## Chlorocebus sabaeus Mitochondrial ribosomal protein L21 (MRPL21)

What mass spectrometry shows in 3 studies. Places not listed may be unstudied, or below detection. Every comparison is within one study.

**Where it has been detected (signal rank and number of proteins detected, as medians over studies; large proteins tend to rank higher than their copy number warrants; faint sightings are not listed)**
- COS-7 cells; rank 1300 of 7900 (1 study)
- Vero E6 cells; rank 2100 of 6100 (1 study)
- Vero E6 cells (Chlorocebus sabaeus with Severe acute respiratory syndrome coronavirus 2); rank 2300 of 5300 (2 studies, 2100 to 2600)